**TMK (Thymidylate kinase), Plasmodium falciparum**

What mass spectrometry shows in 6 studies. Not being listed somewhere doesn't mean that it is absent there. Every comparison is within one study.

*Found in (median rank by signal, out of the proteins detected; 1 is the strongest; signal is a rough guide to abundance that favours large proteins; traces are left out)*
- stage V gametocytes  no. 280 of 2300 (1 study)
- ookinetes  no. 270 of 1400 (1 study)
- cultured cells  no. 640 of 3800 (2 studies, 210 to 1100)
- asexual blood stage (Plasmodium falciparum with Homo sapiens)  no. 860 of 5900 (1 study)
- gametocytes  no. 1500 of 3300 (2 studies, 410 to 2600)